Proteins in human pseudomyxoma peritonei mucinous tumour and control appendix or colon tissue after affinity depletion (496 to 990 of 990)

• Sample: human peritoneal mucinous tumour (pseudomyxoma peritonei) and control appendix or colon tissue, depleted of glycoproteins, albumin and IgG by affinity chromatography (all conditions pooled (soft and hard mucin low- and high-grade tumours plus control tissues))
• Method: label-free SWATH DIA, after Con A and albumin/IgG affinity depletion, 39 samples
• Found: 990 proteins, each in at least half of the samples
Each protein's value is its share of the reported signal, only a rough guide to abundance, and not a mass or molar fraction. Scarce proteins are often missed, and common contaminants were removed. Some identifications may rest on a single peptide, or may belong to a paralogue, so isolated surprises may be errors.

| gene | protein | amount (ppm) |
| --- | --- | --- |
| EIF1 | Eukaryotic translation initiation factor 1 | 130 |
| CKMT1A | Creatine kinase U-type, mitochondrial | 130 |
| CNDP1 | Beta-Ala-His dipeptidase | 130 |
| IGHV3-13 | Immunoglobulin heavy variable 3-13 | 130 |
| SNRPD3 | Small nuclear ribonucleoprotein Sm D3 | 130 |
| HSPB6 | Heat shock protein beta-6 | 130 |
| UROD | Uroporphyrinogen decarboxylase | 130 |
| HSP90B1 | Endoplasmin | 120 |
| TFF1 | Trefoil factor 1 | 120 |
| VPS29 | Vacuolar protein sorting-associated protein 29 | 120 |
| IGHG2 | Immunoglobulin heavy constant gamma 2 | 120 |
| YWHAQ | 14-3-3 protein theta | 120 |
| SERPINB6 | Serpin B6 | 120 |
| BLVRB | Flavin reductase (NADPH) | 120 |
| PGD | 6-phosphogluconate dehydrogenase, decarboxylating | 120 |
| RCSD1 | CapZ-interacting protein | 120 |
| SERPINF2 | Alpha-2-antiplasmin | 120 |
| ANP32A | Acidic leucine-rich nuclear phosphoprotein 32 family member A | 120 |
| WFDC2 | WAP four-disulfide core domain protein 2 | 120 |
| DDAH2 | Putative hydrolase DDAH2 | 120 |
| PKP1 | Plakophilin-1 | 120 |
| FAM3C | Protein FAM3C | 120 |
| NEDD8 | Ubiquitin-like protein NEDD8 | 120 |
| RPS25 | Small ribosomal subunit protein eS25 | 120 |
| ZNF493 | Zinc finger protein 493 | 120 |
| FUS | RNA-binding protein FUS | 120 |
| H2AZ2 | Histone H2A.V | 120 |
| FAM107B | Protein FAM107B | 120 |
| YWHAG | 14-3-3 protein gamma | 120 |
| EPPK1 | Epiplakin | 120 |
| RRAS | Ras-related protein R-Ras | 120 |
| AHSP | Alpha-hemoglobin-stabilizing protein | 120 |
| HSPE1 | 10 kDa heat shock protein, mitochondrial | 110 |
| BPNT1 | 3'(2'),5'-bisphosphate nucleotidase 1 | 110 |
| QDPR | Dihydropteridine reductase | 110 |
| ACTR2 | Actin-related protein 2 | 110 |
| CAPZA1 | F-actin-capping protein subunit alpha-1 | 110 |
| GATD3 | Glutamine amidotransferase-like class 1 domain-containing protein 3, mitochondrial | 110 |
| MYH10 | Myosin-10 | 110 |
| SPINK4 | Serine protease inhibitor Kazal-type 4 | 110 |
| COTL1 | Coactosin-like protein | 110 |
| IGFBP7 | Insulin-like growth factor-binding protein 7 | 110 |
| GFUS | GDP-L-fucose synthase | 110 |
| EDF1 | Endothelial differentiation-related factor 1 | 110 |
| TXNRD1 | Thioredoxin reductase 1, cytoplasmic | 100 |
| CDA | Cytidine deaminase | 100 |
| PPCS | Phosphopantothenate--cysteine ligase | 100 |
| KRT20 | Keratin, type I cytoskeletal 20 | 100 |
| SPTBN1 | Spectrin beta chain, non-erythrocytic 1 | 100 |
| ARF1 | ADP-ribosylation factor 1 | 100 |
| IGHV3-49 | Immunoglobulin heavy variable 3-49 | 100 |
| RRBP1 | Ribosome-binding protein 1 | 100 |
| SOD3 | Extracellular superoxide dismutase [Cu-Zn] | 100 |
| LACTB2 | Endoribonuclease LACTB2 | 100 |
| RPS12 | Small ribosomal subunit protein eS12 | 100 |
| MYLK | Myosin light chain kinase, smooth muscle | 100 |
| ETHE1 | Persulfide dioxygenase ETHE1, mitochondrial | 99 |
| SERPING1 | Plasma protease C1 inhibitor | 99 |
| CMPK1 | UMP-CMP kinase | 98 |
| PSMA5 | Proteasome subunit alpha type-5 | 98 |
| GCA | Grancalcin | 97 |
| NAP1L4 | Nucleosome assembly protein 1-like 4 | 97 |
| SAA4 | Serum amyloid A-4 protein | 96 |
| NBL1 | Neuroblastoma suppressor of tumorigenicity 1 | 96 |
| DDI2 | Protein DDI1 homolog 2 | 95 |
| FAM3D | Protein FAM3D | 95 |
| CLTA | Clathrin light chain A | 93 |
| LIMA1 | LIM domain and actin-binding protein 1 | 93 |
| IGLV1-47 | Immunoglobulin lambda variable 1-47 | 93 |
| PPIL3 | Peptidyl-prolyl cis-trans isomerase-like 3 | 93 |
| AFM | Afamin | 93 |
| OTUB1 | Ubiquitin thioesterase OTUB1 | 92 |
| ZYX | Zyxin | 92 |
| DSTN | Destrin | 92 |
| CXCL8 | Interleukin-8 | 91 |
| TXN2 | Thioredoxin, mitochondrial | 91 |
| YWHAB | 14-3-3 protein beta/alpha | 91 |
| PAFAH1B1 | Platelet-activating factor acetylhydrolase IB subunit beta | 90 |
| SEPTIN11 | Septin-11 | 90 |
| HSPA9 | Stress-70 protein, mitochondrial | 90 |
| IGHV3-72 | Immunoglobulin heavy variable 3-72 | 89 |
| PCMT1 | Protein-L-isoaspartate(D-aspartate) O-methyltransferase | 89 |
| RPS3 | Small ribosomal subunit protein uS3 | 89 |
| PLIN3 | Perilipin-3 | 88 |
| FCN1 | Ficolin-1 | 88 |
| DEFA3 | Neutrophil defensin 3 | 88 |
| EEF1D | Elongation factor 1-delta | 86 |
| RPLP0 | Large ribosomal subunit protein uL10 | 86 |
| RAB14 | Ras-related protein Rab-14 | 86 |
| KLK1 | Kallikrein-1 | 85 |
| IGKV1-33 | Immunoglobulin kappa variable 1-33 | 84 |
| JUP | Junction plakoglobin | 83 |
| PSME2 | Proteasome activator complex subunit 2 | 83 |
| DNPEP | Aspartyl aminopeptidase | 82 |
| PTGDS | Prostaglandin-H2 D-isomerase | 82 |
| PPP1R7 | Protein phosphatase 1 regulatory subunit 7 | 82 |
| HSD17B10 | 3-hydroxyacyl-CoA dehydrogenase type-2 | 81 |
| IGHV3-15 | Immunoglobulin heavy variable 3-15 | 81 |
| PEA15 | Astrocytic phosphoprotein PEA-15 | 81 |
| CLTB | Clathrin light chain B | 81 |
| COL11A1 | Collagen alpha-1(XI) chain | 81 |
| PTMS | Parathymosin | 80 |
| RPS10 | Small ribosomal subunit protein eS10 | 80 |
| SFPQ | Splicing factor, proline- and glutamine-rich | 80 |
| IGKV1D-12 | Immunoglobulin kappa variable 1D-12 | 79 |
| RNASE2 | Non-secretory ribonuclease | 79 |
| SERPINB13 | Serpin B13 | 78 |
| HNRNPA3 | Heterogeneous nuclear ribonucleoprotein A3 | 78 |
| MUC6 | Mucin-6 | 78 |
| LPA | Apolipoprotein(a) | 78 |
| CRABP2 | Cellular retinoic acid-binding protein 2 | 77 |
| COL6A1 | Collagen alpha-1(VI) chain | 77 |
| FHL1 | Four and a half LIM domains protein 1 | 76 |
| CPPED1 | Serine/threonine-protein phosphatase CPPED1 | 76 |
| COMP | Cartilage oligomeric matrix protein | 75 |
| TYMP | Thymidine phosphorylase | 75 |
| RAB1A | Ras-related protein Rab-1A | 75 |
| GMFB | Glia maturation factor beta | 74 |
| RPS28 | Small ribosomal subunit protein eS28 | 74 |
| THRAP3 | Thyroid hormone receptor-associated protein 3 | 74 |
| CFP | Properdin | 73 |
| PSAP | Prosaposin | 73 |
| FAHD1 | Oxaloacetate tautomerase FAHD1, mitochondrial | 72 |
| EPHX1 | Epoxide hydrolase 1 | 71 |
| HSPA2 | Heat shock-related 70 kDa protein 2 | 71 |
| MARCKSL1 | MARCKS-related protein | 70 |
| AEBP1 | Adipocyte enhancer-binding protein 1 | 70 |
| GALT | Galactose-1-phosphate uridylyltransferase | 70 |
| C4B | Complement C4-B | 69 |
| IGLV6-57 | Immunoglobulin lambda variable 6-57 | 69 |
| PGLYRP1 | Peptidoglycan recognition protein 1 | 69 |
| CUTA | Protein CutA | 68 |
| NPEPPS | Puromycin-sensitive aminopeptidase | 68 |
| EPB41L2 | Band 4.1-like protein 2 | 68 |
| EIF1AY | Eukaryotic translation initiation factor 1A, Y-chromosomal | 68 |
| ESD | S-formylglutathione hydrolase | 68 |
| HSPD1 | 60 kDa heat shock protein, mitochondrial | 67 |
| ARCN1 | Coatomer subunit delta | 67 |
| SKP1 | S-phase kinase-associated protein 1 | 66 |
| CLIC1 | Chloride intracellular channel protein 1 | 66 |
| APOBR | Apolipoprotein B receptor | 66 |
| GNPDA2 | Glucosamine-6-phosphate deaminase 2 | 65 |
| NAGK | N-acetyl-D-glucosamine kinase | 65 |
| POSTN | Periostin | 64 |
| AKAP12 | A-kinase anchor protein 12 | 64 |
| TPD52 | Tumor protein D52 | 63 |
| UBE2L3 | Ubiquitin-conjugating enzyme E2 L3 | 63 |
| NCL | Nucleolin | 63 |
| HINT2 | Adenosine 5'-monophosphoramidase HINT2 | 62 |
| GNB1 | Guanine nucleotide-binding protein G(I)/G(S)/G(T) subunit beta-1 | 62 |
| SAA1 | Serum amyloid A-1 protein | 62 |
| TRIP10 | Cdc42-interacting protein 4 | 62 |
| IMMT | MICOS complex subunit MIC60 | 61 |
| CCN2 | CCN family member 2 | 61 |
| PPIF | Peptidyl-prolyl cis-trans isomerase F, mitochondrial | 61 |
| MACROH2A1 | Core histone macro-H2A.1 | 61 |
| WDR13 | WD repeat-containing protein 13 | 60 |
| PSMA2 | Proteasome subunit alpha type-2 | 60 |
| CD59 | CD59 glycoprotein | 60 |
| SERPINA4 | Kallistatin | 60 |
| UBE2V1 | Ubiquitin-conjugating enzyme E2 variant 1 | 60 |
| PDAP1 | 28 kDa heat- and acid-stable phosphoprotein | 59 |
| PAXIP1 | PAX-interacting protein 1 | 59 |
| GPRC5A | Retinoic acid-induced protein 3 | 59 |
| TMOD3 | Tropomodulin-3 | 59 |
| MSLN | Mesothelin | 59 |
| PDLIM5 | PDZ and LIM domain protein 5 | 58 |
| ADK | Adenosine kinase | 58 |
| CNN3 | Calponin-3 | 58 |
| CBX1 | Chromobox protein homolog 1 | 58 |
| UCHL1 | Ubiquitin carboxyl-terminal hydrolase isozyme L1 | 58 |
| XRCC6 | X-ray repair cross-complementing protein 6 | 58 |
| HNRNPH3 | Heterogeneous nuclear ribonucleoprotein H3 | 57 |
| DAP | Death-associated protein 1 | 57 |
| CORO1C | Coronin-1C | 57 |
| CAPZA2 | F-actin-capping protein subunit alpha-2 | 56 |
| CFHR1 | Complement factor H-related protein 1 | 56 |
| TCN1 | Transcobalamin-1 | 56 |
| VCAM1 | Vascular cell adhesion protein 1 | 56 |
| YBX1 | Y-box-binding protein 1 | 56 |
| CHMP2A | Charged multivesicular body protein 2a | 55 |
| TNXB | Tenascin-X | 55 |
| RPS16 | Small ribosomal subunit protein uS9 | 54 |
| IGLV3-27 | Immunoglobulin lambda variable 3-27 | 54 |
| VAPA | Vesicle-associated membrane protein-associated protein A | 54 |
| PRELP | Prolargin | 53 |
| IGLV7-46 | Immunoglobulin lambda variable 7-46 | 53 |
| CCT8 | T-complex protein 1 subunit theta | 53 |
| IGKV3D-7 | Immunoglobulin kappa variable 3D-7 | 52 |
| ADD1 | Alpha-adducin | 52 |
| MAT2A | S-adenosylmethionine synthase isoform type-2 | 52 |
| DMBT1 | Scavenger receptor cysteine-rich domain-containing protein DMBT1 | 52 |
| PSMB3 | Proteasome subunit beta type-3 | 51 |
| UCHL3 | Ubiquitin carboxyl-terminal hydrolase isozyme L3 | 51 |
| SEPTIN2 | Septin-2 | 51 |
| ENOPH1 | Enolase-phosphatase E1 | 51 |
| DNAJC8 | DnaJ homolog subfamily C member 8 | 51 |
| LGALS7 | Galectin-7 | 50 |
| CRIP1 | Cysteine-rich protein 1 | 50 |
| TUBB4B | Tubulin beta-4B chain | 50 |
| LSM2 | U6 snRNA-associated Sm-like protein LSm2 | 50 |
| IGKV2D-28 | Immunoglobulin kappa variable 2D-28 | 49 |
| IGHV5-51 | Immunoglobulin heavy variable 5-51 | 49 |
| MESD | LRP chaperone MESD | 49 |
| CARHSP1 | Calcium-regulated heat-stable protein 1 | 48 |
| GSTM3 | Glutathione S-transferase Mu 3 | 48 |
| HNRNPA0 | Heterogeneous nuclear ribonucleoprotein A0 | 48 |
| C4A | Complement C4-A | 47 |
| MUC13 | Mucin-13 | 47 |
| PREP | Prolyl endopeptidase | 47 |
| ATP1A1 | Sodium/potassium-transporting ATPase subunit alpha-1 | 46 |
| TSN | Translin | 46 |
| TXNRD2 | Thioredoxin reductase 2, mitochondrial | 46 |
| IL1R2 | Interleukin-1 receptor type 2 | 46 |
| PSMB9 | Proteasome subunit beta type-9 | 45 |
| CEACAM8 | Cell adhesion molecule CEACAM8 | 45 |
| ADISSP | Adipose-secreted signaling protein | 45 |
| HEBP2 | Heme-binding protein 2 | 44 |
| C8G | Complement component C8 gamma chain | 44 |
| ACADS | Short-chain specific acyl-CoA dehydrogenase, mitochondrial | 44 |
| RAB5C | Ras-related protein Rab-5C | 44 |
| TMOD2 | Tropomodulin-2 | 44 |
| GPD1 | Glycerol-3-phosphate dehydrogenase [NAD(+)], cytoplasmic | 44 |
| CEACAM6 | Cell adhesion molecule CEACAM6 | 43 |
| CAPNS1 | Calpain small subunit 1 | 43 |
| SERPINA6 | Corticosteroid-binding globulin | 43 |
| APOC1 | Apolipoprotein C-I | 43 |
| C1QB | Complement C1q subcomponent subunit B | 43 |
| TXNDC17 | Thioredoxin domain-containing protein 17 | 43 |
| RBP1 | Retinol-binding protein 1 | 43 |
| GSDMA | Gasdermin-A | 43 |
| HDHD2 | Haloacid dehalogenase-like hydrolase domain-containing protein 2 | 43 |
| ADH7 | All-trans-retinol dehydrogenase [NAD(+)] ADH7 | 42 |
| TGOLN2 | Trans-Golgi network integral membrane protein 2 | 42 |
| CTHRC1 | Collagen triple helix repeat-containing protein 1 | 42 |
| SERPINH1 | Serpin H1 | 42 |
| PDLIM2 | PDZ and LIM domain protein 2 | 42 |
| ACAA2 | 3-ketoacyl-CoA thiolase, mitochondrial | 41 |
| C5 | Complement C5 | 41 |
| C1QC | Complement C1q subcomponent subunit C | 41 |
| AK1 | Adenylate kinase isoenzyme 1 | 41 |
| RPL18 | Large ribosomal subunit protein eL18 | 41 |
| PNPO | Pyridoxine-5'-phosphate oxidase | 41 |
| CTSG | Cathepsin G | 41 |
| ALYREF | THO complex subunit 4 | 40 |
| DPP3 | Dipeptidyl peptidase 3 | 40 |
| CNPY4 | Protein canopy homolog 4 | 40 |
| HPR | Haptoglobin-related protein | 40 |
| EEF1G | Elongation factor 1-gamma | 39 |
| IGLV2-11 | Immunoglobulin lambda variable 2-11 | 39 |
| IGLV9-49 | Immunoglobulin lambda variable 9-49 | 39 |
| REG4 | Regenerating islet-derived protein 4 | 39 |
| RAD23B | UV excision repair protein RAD23 homolog B | 39 |
| PITPNA | Phosphatidylinositol transfer protein alpha isoform | 39 |
| PI16 | Peptidase inhibitor 16 | 38 |
| GGH | Gamma-glutamyl hydrolase | 38 |
| RGS10 | Regulator of G-protein signaling 10 | 38 |
| SLC4A1 | Band 3 anion transport protein | 38 |
| NPM1 | Nucleophosmin | 38 |
| SUB1 | Activated RNA polymerase II transcriptional coactivator p15 | 37 |
| H1-0 | Histone H1.0 | 37 |
| RAB21 | Ras-related protein Rab-21 | 37 |
| DENR | Density-regulated protein | 36 |
| IFT25 | Intraflagellar transport protein 25 homolog | 36 |
| IGKV1-8 | Immunoglobulin kappa variable 1-8 | 36 |
| C7 | Complement component C7 | 36 |
| UFM1 | Ubiquitin-fold modifier 1 | 36 |
| SPARC | SPARC | 36 |
| ATIC | Bifunctional purine biosynthesis protein ATIC | 35 |
| CS | Citrate synthase, mitochondrial | 35 |
| IGKV6-21 | Immunoglobulin kappa variable 6-21 | 35 |
| IGKV1-13 | Immunoglobulin kappa variable 1-13 | 35 |
| SNRPD1 | Small nuclear ribonucleoprotein Sm D1 | 35 |
| AP1B1 | AP-1 complex subunit beta-1 | 34 |
| YWHAH | 14-3-3 protein eta | 34 |
| IGFBP3 | Insulin-like growth factor-binding protein 3 | 34 |
| PTGIS | Prostacyclin synthase | 34 |
| EIF5A | Eukaryotic translation initiation factor 5A-1 | 34 |
| PGM2 | Phosphopentomutase | 33 |
| SYNCRIP | Heterogeneous nuclear ribonucleoprotein Q | 33 |
| RPN1 | Dolichyl-diphosphooligosaccharide--protein glycosyltransferase subunit 1 | 33 |
| PF4 | Platelet factor 4 | 32 |
| SSC5D | Soluble scavenger receptor cysteine-rich domain-containing protein SSC5D | 32 |
| RCN3 | Reticulocalbin-3 | 32 |
| DDX39B | Spliceosome RNA helicase DDX39B | 32 |
| LSM8 | U6 snRNA-associated Sm-like protein LSm8 | 32 |
| SND1 | Staphylococcal nuclease domain-containing protein 1 | 32 |
| SHFL | Shiftless antiviral inhibitor of ribosomal frameshifting protein | 32 |
| IGLV1-40 | Immunoglobulin lambda variable 1-40 | 32 |
| DUT | Deoxyuridine 5'-triphosphate nucleotidohydrolase, mitochondrial | 32 |
| IGHV1-69 | Immunoglobulin heavy variable 1-69 | 32 |
| ELOB | Elongin-B | 32 |
| SARNP | SAP domain-containing ribonucleoprotein | 31 |
| UBE2I | SUMO-conjugating enzyme UBC9 | 31 |
| APOL1 | Apolipoprotein L1 | 31 |
| PRNP | Major prion protein | 31 |
| REG1A | Lithostathine-1-alpha | 31 |
| SERPIND1 | Heparin cofactor 2 | 31 |
| CHID1 | Chitinase domain-containing protein 1 | 30 |
| IGKV1D-16 | Immunoglobulin kappa variable 1D-16 | 30 |
| TPM3 | Tropomyosin alpha-3 chain | 30 |
| S100A10 | Protein S100-A10 | 29 |
| TRIO | Triple functional domain protein | 29 |
| IGHV3-9 | Immunoglobulin heavy variable 3-9 | 29 |
| NUDC | Nuclear migration protein nudC | 29 |
| PALM | Paralemmin-1 | 29 |
| HYOU1 | Hypoxia up-regulated protein 1 | 29 |
| RPL27 | Large ribosomal subunit protein eL27 | 29 |
| IGHV3-43 | Immunoglobulin heavy variable 3-43 | 29 |
| GCHFR | GTP cyclohydrolase 1 feedback regulatory protein | 28 |
| ALDH1A2 | Retinal dehydrogenase 2 | 28 |
| PPL | Periplakin | 28 |
| RPL11 | Large ribosomal subunit protein uL5 | 28 |
| TAX1BP3 | Tax1-binding protein 3 | 28 |
| IGKV3-11 | Immunoglobulin kappa variable 3-11 | 28 |
| DYNLL2 | Dynein light chain 2, cytoplasmic | 28 |
| H1-5 | Histone H1.5 | 28 |
| SDC1 | Syndecan-1 | 28 |
| ACY1 | Aminoacylase-1 | 28 |
| IGHV1-46 | Immunoglobulin heavy variable 1-46 | 27 |
| SELL | L-selectin | 27 |
| GPC6 | Glypican-6 | 26 |
| RCN2 | Reticulocalbin-2 | 26 |
| CSF1R | Macrophage colony-stimulating factor 1 receptor | 26 |
| H2AC21 | Histone H2A type 2-B | 26 |
| SNRPG | Small nuclear ribonucleoprotein G | 26 |
| DDB1 | DNA damage-binding protein 1 | 26 |
| HLA-DRA | HLA class II histocompatibility antigen, DR alpha chain | 26 |
| MAP4 | Microtubule-associated protein 4 | 26 |
| UBE2V2 | Ubiquitin-conjugating enzyme E2 variant 2 | 25 |
| SELENOM | Selenoprotein M | 25 |
| DDX17 | Probable ATP-dependent RNA helicase DDX17 | 25 |
| RPA3 | Replication protein A 14 kDa subunit | 25 |
| ANP32B | Acidic leucine-rich nuclear phosphoprotein 32 family member B | 25 |
| MEP1A | Meprin A subunit alpha | 25 |
| CZIB | CXXC motif containing zinc binding protein | 25 |
| RPE | Ribulose-phosphate 3-epimerase | 25 |
| API5 | Apoptosis inhibitor 5 | 25 |
| MYH14 | Myosin-14 | 25 |
| ALDH9A1 | 4-trimethylaminobutyraldehyde dehydrogenase | 24 |
| PSMB10 | Proteasome subunit beta type-10 | 24 |
| CLTC | Clathrin heavy chain 1 | 24 |
| ISOC1 | Isochorismatase domain-containing protein 1 | 24 |
| TAF15 | TATA-binding protein-associated factor 2N | 24 |
| RHOC | Rho-related GTP-binding protein RhoC | 24 |
| REG1B | Lithostathine-1-beta | 24 |
| CYB5R3 | NADH-cytochrome b5 reductase 3 | 23 |
| SORBS3 | Vinexin | 23 |
| HSP90AB1 | Heat shock protein HSP 90-beta | 23 |
| NUTF2 | Nuclear transport factor 2 | 23 |
| LMNB2 | Lamin-B2 | 23 |
| S100A14 | Protein S100-A14 | 23 |
| SPON1 | Spondin-1 | 23 |
| PGLYRP2 | N-acetylmuramoyl-L-alanine amidase | 23 |
| DUSP3 | Dual specificity protein phosphatase 3 | 22 |
| PI3 | Elafin | 22 |
| DCXR | L-xylulose reductase | 22 |
| TARS1 | Threonine--tRNA ligase 1, cytoplasmic | 22 |
| TPSAB1 | Tryptase alpha/beta-1 | 22 |
| SFN | 14-3-3 protein sigma | 22 |
| ACADVL | Very long-chain specific acyl-CoA dehydrogenase, mitochondrial | 22 |
| RNPEP | Aminopeptidase B | 22 |
| SUMO2 | Small ubiquitin-related modifier 2 | 22 |
| ILF3 | Interleukin enhancer-binding factor 3 | 22 |
| SERPINB5 | Serpin B5 | 22 |
| KTN1 | Kinectin | 22 |
| ADPRS | ADP-ribosylhydrolase ARH3 | 21 |
| RNASE3 | Eosinophil cationic protein | 21 |
| DNPH1 | 5-hydroxymethyl-dUMP N-hydrolase | 21 |
| EIF3B | Eukaryotic translation initiation factor 3 subunit B | 21 |
| PPIH | Peptidyl-prolyl cis-trans isomerase H | 20 |
| USP14 | Ubiquitin carboxyl-terminal hydrolase 14 | 20 |
| CRK | Adapter molecule crk | 20 |
| XPNPEP1 | Xaa-Pro aminopeptidase 1 | 20 |
| RAB1B | Ras-related protein Rab-1B | 19 |
| TUBB | Tubulin beta chain | 19 |
| STOM | Stomatin | 19 |
| FKBP4 | Peptidyl-prolyl cis-trans isomerase FKBP4 | 19 |
| CYRIB | CYFIP-related Rac1 interactor B | 19 |
| RPS19 | Small ribosomal subunit protein eS19 | 19 |
| PHF5A | PHD finger-like domain-containing protein 5A | 19 |
| IDH2 | Isocitrate dehydrogenase [NADP], mitochondrial | 19 |
| KRAS | GTPase KRas | 19 |
| RPS21 | Small ribosomal subunit protein eS21 | 19 |
| SRP14 | Signal recognition particle 14 kDa protein | 19 |
| HSD17B4 | Peroxisomal multifunctional enzyme type 2 | 18 |
| UFC1 | Ubiquitin-fold modifier-conjugating enzyme 1 | 18 |
| PABPN1 | Polyadenylate-binding protein 2 | 18 |
| FER1L5 | Fer-1-like protein 5 | 18 |
| STRAP | Serine-threonine kinase receptor-associated protein | 18 |
| P0DOX8 | Immunoglobulin lambda-1 light chain | 18 |
| IGKV2-30 | Immunoglobulin kappa variable 2-30 | 18 |
| RPL15 | Large ribosomal subunit protein eL15 | 18 |
| MARCO | Macrophage receptor MARCO | 18 |
| FCAR | Immunoglobulin alpha Fc receptor | 17 |
| SCRN2 | Secernin-2 | 17 |
| SCGN | Secretagogin | 17 |
| ARL3 | ADP-ribosylation factor-like protein 3 | 17 |
| PRTN3 | Myeloblastin | 17 |
| COL5A1 | Collagen alpha-1(V) chain | 17 |
| TEP1 | Telomerase protein component 1 | 17 |
| SERPINA7 | Thyroxine-binding globulin | 17 |
| SAMHD1 | Deoxynucleoside triphosphate triphosphohydrolase SAMHD1 | 17 |
| ASS1 | Argininosuccinate synthase | 17 |
| IGKV2-24 | Immunoglobulin kappa variable 2-24 | 17 |
| CD93 | Complement component C1q receptor | 17 |
| MAPK1 | Mitogen-activated protein kinase 1 | 16 |
| ATOX1 | Copper transport protein ATOX1 | 16 |
| IGKV2D-40 | Immunoglobulin kappa variable 2D-40 | 16 |
| EEF1B2 | Elongation factor 1-beta | 16 |
| IGLC3 | Immunoglobulin lambda constant 3 | 16 |
| SPARCL1 | SPARC-like protein 1 | 16 |
| SERPINB2 | Plasminogen activator inhibitor 2 | 16 |
| IGHV3-30-5 | Immunoglobulin heavy variable 3-30-5 | 16 |
| LSM3 | U6 snRNA-associated Sm-like protein LSm3 | 16 |
| CYB5A | Cytochrome b5 | 16 |
| PDE6D | Retinal rod rhodopsin-sensitive cGMP 3',5'-cyclic phosphodiesterase subunit delta | 15 |
| MAT2B | Methionine adenosyltransferase 2 subunit beta | 15 |
| RBM3 | RNA-binding protein 3 | 15 |
| BOLA2 | BolA-like protein 2 | 15 |
| ATP6V1G1 | V-type proton ATPase subunit G 1 | 15 |
| ALPL | Alkaline phosphatase, tissue-nonspecific isozyme | 15 |
| ADD2 | Beta-adducin | 15 |
| DMKN | Dermokine | 15 |
| RARRES2 | Retinoic acid receptor responder protein 2 | 15 |
| IGHV1-3 | Immunoglobulin heavy variable 1-3 | 15 |
| IGKV6D-21 | Immunoglobulin kappa variable 6D-21 | 15 |
| PHPT1 | 14 kDa phosphohistidine phosphatase | 15 |
| IGKV3D-15 | Immunoglobulin kappa variable 3D-15 | 15 |
| DDX51 | ATP-dependent RNA helicase DDX51 | 15 |
| APEH | Acylamino-acid-releasing enzyme | 14 |
| SLC2A1 | Solute carrier family 2, facilitated glucose transporter member 1 | 14 |
| ARPC3 | Actin-related protein 2/3 complex subunit 3 | 14 |
| IDE | Insulin-degrading enzyme | 14 |
| ZWINT | Outer kinetochore KNL1 complex subunit ZWINT | 14 |
| G3BP1 | Ras GTPase-activating protein-binding protein 1 | 14 |
| RTN4 | Reticulon-4 | 14 |
| PROM1 | Prominin-1 | 14 |
| RETN | Resistin | 14 |
| TSPAN1 | Tetraspanin-1 | 14 |
| CSRP2 | Cysteine and glycine-rich protein 2 | 14 |
| FHIT | Bis(5'-adenosyl)-triphosphatase | 13 |
| CPA3 | Mast cell carboxypeptidase A | 13 |
| QPRT | Nicotinate-nucleotide pyrophosphorylase [carboxylating] | 13 |
| C1R | Complement C1r subcomponent | 13 |
| ATP5F1A | ATP synthase F(1) complex subunit alpha, mitochondrial | 13 |
| RPS3A | Small ribosomal subunit protein eS1 | 13 |
| HINT1 | Adenosine 5'-monophosphoramidase HINT1 | 12 |
| PDCD5 | Programmed cell death protein 5 | 12 |
| LBP | Lipopolysaccharide-binding protein | 12 |
| LSM6 | U6 snRNA-associated Sm-like protein LSm6 | 12 |
| TIMP2 | Metalloproteinase inhibitor 2 | 12 |
| ACADM | Medium-chain specific acyl-CoA dehydrogenase, mitochondrial | 12 |
| ICAM3 | Intercellular adhesion molecule 3 | 12 |
| CA13 | Carbonic anhydrase 13 | 11 |
| IGHV2-70D | Immunoglobulin heavy variable 2-70D | 11 |
| IGLC7 | Immunoglobulin lambda constant 7 | 11 |
| ANXA8 | Annexin A8 | 11 |
| RPS15A | Small ribosomal subunit protein uS8 | 11 |
| PSMB2 | Proteasome subunit beta type-2 | 11 |
| PMFBP1 | Polyamine-modulated factor 1-binding protein 1 | 11 |
| GARS1 | Glycine--tRNA ligase | 11 |
| SSB | Lupus La protein | 11 |
| SSBP1 | Single-stranded DNA-binding protein, mitochondrial | 11 |
| HK1 | Hexokinase-1 | 10 |
| HARS1 | Histidine--tRNA ligase, cytoplasmic | 10 |
| PDCD6IP | Programmed cell death 6-interacting protein | 10 |
| ICAM2 | Intercellular adhesion molecule 2 | 10 |
| AGT | Angiotensinogen | 9.9 |
| PGLS | 6-phosphogluconolactonase | 9.8 |
| PPP1R14B | Protein phosphatase 1 regulatory subunit 14B | 9.6 |
| TWF2 | Twinfilin-2 | 9.6 |
| ISOC2 | Isochorismatase domain-containing protein 2 | 9.6 |
| RBBP4 | Histone-binding protein RBBP4 | 9.5 |
| ABHD14B | Putative protein-lysine deacylase ABHD14B | 9.5 |
| S100B | Protein S100-B | 9.4 |
| C1QBP | Complement component 1 Q subcomponent-binding protein, mitochondrial | 9.3 |
| RPL8 | Large ribosomal subunit protein uL2 | 9.3 |
| TXNDC12 | Thioredoxin domain-containing protein 12 | 9.1 |
| FNDC1 | Fibronectin type III domain-containing protein 1 | 9 |
| CLIC4 | Chloride intracellular channel protein 4 | 9 |
| IGHV3-64D | Immunoglobulin heavy variable 3-64D | 8.9 |
| CPNE1 | Copine-1 | 8.5 |
| PPP1CA | Serine/threonine-protein phosphatase PP1-alpha catalytic subunit | 8.3 |
| AKR7A2 | Aflatoxin B1 aldehyde reductase member 2 | 8.2 |
| UBAP2L | Ubiquitin-associated protein 2-like | 8.1 |
| TBCB | Tubulin-folding cofactor B | 7.9 |
| IGHG4 | Immunoglobulin heavy constant gamma 4 | 7.8 |
| SIRPA | Tyrosine-protein phosphatase non-receptor type substrate 1 | 7.4 |
| MANF | Mesencephalic astrocyte-derived neurotrophic factor | 7.2 |
| PAFAH1B3 | Platelet-activating factor acetylhydrolase IB subunit alpha1 | 6.3 |
| FCN2 | Ficolin-2 | 6.1 |
| AIP | AH receptor-interacting protein | 6.1 |
| HERC1 | Probable E3 ubiquitin-protein ligase HERC1 | 6.1 |
| H2AC25 | Histone H2A type 3 | 5.4 |